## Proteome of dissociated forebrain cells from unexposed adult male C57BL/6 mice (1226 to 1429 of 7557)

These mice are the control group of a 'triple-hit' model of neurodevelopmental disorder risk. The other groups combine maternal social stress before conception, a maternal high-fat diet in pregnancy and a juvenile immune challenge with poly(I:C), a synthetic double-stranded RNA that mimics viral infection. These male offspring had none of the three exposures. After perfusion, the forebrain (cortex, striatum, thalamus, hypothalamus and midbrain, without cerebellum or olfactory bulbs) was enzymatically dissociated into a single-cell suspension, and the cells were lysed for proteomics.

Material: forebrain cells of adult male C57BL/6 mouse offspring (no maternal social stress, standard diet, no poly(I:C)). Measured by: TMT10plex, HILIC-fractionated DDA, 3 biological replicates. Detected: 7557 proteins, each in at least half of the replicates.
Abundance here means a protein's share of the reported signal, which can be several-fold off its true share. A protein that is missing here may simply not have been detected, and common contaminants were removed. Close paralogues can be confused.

Symbol	Description	Abundance (%)
Inf2	Inverted formin-2	0.021
Ago2	Protein argonaute-2	0.021
U2surp	U2 snRNP-associated SURP motif-containing protein	0.021
Stx1a	Syntaxin-1A	0.021
Sardh	Sarcosine dehydrogenase, mitochondrial	0.021
Rpl35a	Large ribosomal subunit protein eL33	0.021
Pnn	Pinin	0.021
Eif3h	Eukaryotic translation initiation factor 3 subunit H	0.021
Inpp1	Inositol polyphosphate 1-phosphatase	0.021
Shmt2	Serine hydroxymethyltransferase, mitochondrial	0.021
Mtcl3	Microtubule cross-linking factor 3	0.021
Caskin1	Caskin-1	0.021
Cpne2	Copine-2	0.021
Fech	Ferrochelatase, mitochondrial	0.021
Arsb	Arylsulfatase B	0.02
Rnh1	Ribonuclease inhibitor	0.02
Ptma	Prothymosin alpha	0.02
Fkbp15	FK506-binding protein 15	0.02
Ctnnd1	Catenin delta-1	0.02
Rpl22	Large ribosomal subunit protein eL22	0.02
Rabgap1	Rab GTPase-activating protein 1	0.02
Cadm3	Cell adhesion molecule 3	0.02
Aak1	AP2-associated protein kinase 1	0.02
Flnc	Filamin-C	0.02
Slc17a6	Vesicular glutamate transporter 2	0.02
Csnk2a1	Casein kinase II subunit alpha	0.02
Apeh	Acylamino-acid-releasing enzyme	0.02
Mesd	LRP chaperone MESD	0.02
Fermt3	Fermitin family homolog 3	0.02
Dnah9	Dynein, axonemal, heavy chain 9	0.02
Etf1	Eukaryotic peptide chain release factor subunit 1	0.02
Nup133	Nuclear pore complex protein Nup133	0.02
Elp1	Elongator complex protein 1	0.02
Rpl19	Large ribosomal subunit protein eL19	0.02
Abcf1	ATP-binding cassette sub-family F member 1	0.02
Cyfip2	Cytoplasmic FMR1-interacting protein 2	0.02
Ptpa	Serine/threonine-protein phosphatase 2A activator	0.02
Hdgfl2	Hepatoma-derived growth factor-related protein 2	0.02
Arrb1	Beta-arrestin-1	0.02
Idh3b	Isocitrate dehydrogenase	0.02
Eif4h	Eukaryotic translation initiation factor 4H	0.02
Apex1	DNA repair nuclease/redox regulator APEX1	0.02
Ddah2	Putative hydrolase DDAH2	0.02
Slc32a1	Vesicular inhibitory amino acid transporter	0.02
Stat3	Signal transducer and activator of transcription 3	0.02
Acot13	Acyl-coenzyme A thioesterase 13	0.02
Zfr	Zinc finger RNA-binding protein	0.02
F13a1	Coagulation factor XIII A chain	0.02
Rpl26	Large ribosomal subunit protein uL24	0.02
Asl	Argininosuccinate lyase	0.02
Ggt1	Glutathione hydrolase 1 proenzyme	0.02
Ube3a	Ubiquitin-protein ligase E3A	0.02
Spart	Spartin	0.02
Hnrnpdl	Heterogeneous nuclear ribonucleoprotein D-like	0.02
Itgam	Integrin alpha-M	0.02
Abcd3	ATP-binding cassette sub-family D member 3	0.02
Prmt1	Protein arginine N-methyltransferase 1	0.02
Capns1	Calpain small subunit 1	0.02
Tubb3	Tubulin beta-3 chain	0.02
Gpm6b	Neuronal membrane glycoprotein M6-b	0.02
Flot2	Flotillin-2	0.02
Kars1	Lysine--tRNA ligase	0.02
Arf6	ADP-ribosylation factor 6	0.02
Rpl24	Large ribosomal subunit protein eL24	0.02
Nop58	Nucleolar protein 58	0.02
Pcbp2	Poly(rC)-binding protein 2	0.02
Dkc1	H/ACA ribonucleoprotein complex subunit DKC1	0.02
Igf2r	Cation-independent mannose-6-phosphate receptor	0.02
Mapk3	Mitogen-activated protein kinase 3	0.02
Grb2	Growth factor receptor-bound protein 2	0.02
Slmap	Sarcolemmal membrane-associated protein	0.02
Txnl1	Thioredoxin-like protein 1	0.02
Ndufa5	NADH dehydrogenase [ubiquinone] 1 alpha subcomplex subunit 5	0.02
Ptbp2	Polypyrimidine tract-binding protein 2	0.02
Sri	Sorcin	0.02
Vapb	Vesicle-associated membrane protein-associated protein B	0.02
Cpsf1	Cleavage and polyadenylation specificity factor subunit 1	0.02
Tfg	TFG protein	0.02
Arhgap1	Rho GTPase-activating protein 1	0.02
Polr2b	DNA-directed RNA polymerase II subunit RPB2	0.02
Luc7l3	Luc7-like protein 3	0.02
Ddx6	Probable ATP-dependent RNA helicase DDX6	0.019
Rac1/Rac3	Ras-related C3 botulinum toxin substrate 1	0.019
Ctnna2	Catenin alpha-2	0.019
Necap1	Adaptin ear-binding coat-associated protein 1	0.019
Myl9	Myosin regulatory light polypeptide 9	0.019
Ppm1g	Protein phosphatase 1G	0.019
Rpl13a	Large ribosomal subunit protein uL13	0.019
Tm9sf2	Transmembrane 9 superfamily member 2	0.019
Ufl1	E3 UFM1-protein ligase 1	0.019
Capza1	F-actin-capping protein subunit alpha-1	0.019
Atxn10	Ataxin-10	0.019
Acss1	Acetyl-coenzyme A synthetase 2-like, mitochondrial	0.019
Ak4	Adenylate kinase 4, mitochondrial	0.019
Spr	Sepiapterin reductase	0.019
Tnks1bp1	182 kDa tankyrase-1-binding protein	0.019
Psmc3	26S proteasome regulatory subunit 6A	0.019
Slc25a24	Mitochondrial adenyl nucleotide antiporter SLC25A24	0.019
Dock6	Dedicator of cytokinesis protein 6	0.019
Rps16	Small ribosomal subunit protein uS9	0.019
Phyhipl	Phytanoyl-CoA hydroxylase-interacting protein-like	0.019
Ctbp2	C-terminal-binding protein 2	0.019
Ptpn6	Tyrosine-protein phosphatase non-receptor type 6	0.019
Wdr7	WD repeat-containing protein 7	0.019
Nploc4	Nuclear protein localization protein 4 homolog	0.019
Esd	S-formylglutathione hydrolase	0.019
Enoph1	Enolase-phosphatase E1	0.019
Rab35	Ras-related protein Rab-35	0.019
Sbf1	Myotubularin-related protein 5	0.019
Gmfb	Glia maturation factor beta	0.019
Crym	Ketimine reductase mu-crystallin	0.019
Eps8l2	Epidermal growth factor receptor kinase substrate 8-like protein 2	0.019
Rabep1	Rab GTPase-binding effector protein 1	0.019
Kif5c	Kinesin heavy chain isoform 5C	0.019
Bphl	Serine hydrolase BPHL	0.019
Gad1	Glutamate decarboxylase 1	0.019
Nup160	Nuclear pore complex protein Nup160	0.019
Brox	BRO1 domain-containing protein BROX	0.019
Exoc7	Exocyst complex component 7	0.019
Dnah5	Dynein axonemal heavy chain 5	0.019
Kif2a	Kinesin-like protein KIF2A	0.019
Atrx	Transcriptional regulator ATRX	0.019
Tecpr1	Tectonin beta-propeller repeat-containing protein 1	0.019
Htatsf1	17S U2 SnRNP complex component HTATSF1	0.019
Prom1	Prominin-1	0.019
Pgp	Glycerol-3-phosphate phosphatase	0.019
Atp5if1	ATPase inhibitor, mitochondrial	0.019
Map7d1	MAP7 domain-containing protein 1	0.019
Camk2g	Calcium/calmodulin-dependent protein kinase type II subunit gamma	0.019
Chordc1	Cysteine and histidine-rich domain-containing protein 1	0.019
Nucks1	Nuclear ubiquitous casein and cyclin-dependent kinase substrate 1	0.019
Luc7l2	Putative RNA-binding protein Luc7-like 2	0.019
Cbr3	Carbonyl reductase [NADPH] 3	0.019
Cope	Coatomer subunit epsilon	0.019
Trappc8	Trafficking protein particle complex 8	0.019
Cmpk2	UMP-CMP kinase 2, mitochondrial	0.019
Lamp2	Lysosome-associated membrane glycoprotein 2	0.019
Dysf	Dysferlin	0.019
Ero1a	ERO1-like protein alpha	0.019
Prodh	Proline dehydrogenase 1, mitochondrial	0.019
Tubb4b	Tubulin beta-4B chain	0.019
Rtn3	Reticulon-3	0.019
Cpd	Carboxypeptidase D	0.019
Sart1	U4/U6.U5 tri-snRNP-associated protein 1	0.019
Cryl1	Lambda-crystallin homolog	0.019
Capn1	Calpain-1 catalytic subunit	0.019
Ehd3	EH domain-containing protein 3	0.019
Abi1	Abl interactor 1	0.019
Rpl27	Large ribosomal subunit protein eL27	0.019
Mpz	Myelin protein P0	0.019
Gtf3c1	General transcription factor 3C polypeptide 1	0.019
Ap3b1	AP-3 complex subunit beta-1	0.019
Stx12	Syntaxin-12	0.019
Swap70	Switch-associated protein 70	0.019
Prkcb	Protein kinase C beta type	0.019
Naca	Nascent polypeptide-associated complex subunit alpha, muscle-specific form	0.019
Itga7	Integrin alpha-7	0.018
Uba6	Ubiquitin-like modifier-activating enzyme 6	0.018
Rbm8a	RNA-binding protein 8A	0.018
Txnrd1	Thioredoxin reductase 1, cytoplasmic	0.018
Ptgs1	Prostaglandin G/H synthase 1	0.018
Tollip	Toll-interacting protein	0.018
Psmb2	Proteasome subunit beta type-2	0.018
Coro1b	Coronin-1B	0.018
Tmx1	Thioredoxin-related transmembrane protein 1	0.018
Pdxdc1	Pyridoxal-dependent decarboxylase domain-containing protein 1	0.018
Exoc2	Exocyst complex component 2	0.018
Nqo1	NAD(P)H dehydrogenase [quinone] 1	0.018
Dlg4	Disks large homolog 4	0.018
Wdfy3	WD repeat and FYVE domain-containing protein 3	0.018
Arhgef7	Rho guanine nucleotide exchange factor 7	0.018
As3mt	Arsenite methyltransferase	0.018
Dbnl	Drebrin-like protein	0.018
Prps2	Ribose-phosphate pyrophosphokinase 2	0.018
Ogt	UDP-N-acetylglucosamine--peptide N-acetylglucosaminyltransferase 110 kDa subunit	0.018
Akr7a2	Aflatoxin B1 aldehyde reductase member 2	0.018
Atox1	Copper transport protein ATOX1	0.018
Get3	ATPase GET3	0.018
Rsf1	Remodeling and spacing factor 1	0.018
Naxe	NAD(P)H-hydrate epimerase	0.018
Slc25a20	Mitochondrial carnitine/acylcarnitine carrier protein	0.018
Prex1	Phosphatidylinositol 3,4,5-trisphosphate-dependent Rac exchanger 1 protein	0.018
Ndufv3	NADH:ubiquinone oxidoreductase core subunit V3	0.018
Gps1	COP9 signalosome complex subunit 1	0.018
Abcb7	Iron-sulfur clusters transporter ABCB7, mitochondrial	0.018
Dpm1	Dolichol-phosphate mannosyltransferase subunit 1	0.018
Cryz	Quinone oxidoreductase	0.018
Tom1l2	TOM1-like protein 2	0.018
Sec23ip	SEC23-interacting protein	0.018
Ube2l3	Ubiquitin-conjugating enzyme E2 L3	0.018
Q91V76	Ester hydrolase C11orf54 homolog	0.018
Pitpnb	Phosphatidylinositol transfer protein beta isoform	0.018
Scarb2	Lysosome membrane protein 2	0.018
Ppp2r5d	Serine/threonine-protein phosphatase 2A 56 kDa regulatory subunit	0.018
Clasp1	CLIP-associating protein 1	0.018
Sntb1	Beta-1-syntrophin	0.018
Rasip1	Ras-interacting protein 1	0.018
Tpp1	Tripeptidyl-peptidase 1	0.018
Rap2a	Ras-related protein Rap-2a	0.018
Nup214	Nuclear pore complex protein Nup214	0.018
Tmod3	Tropomodulin-3	0.018
Vasp	Vasodilator-stimulated phosphoprotein	0.018
Cpne1	Copine-1	0.018
Stim1	Stromal interaction molecule 1	0.018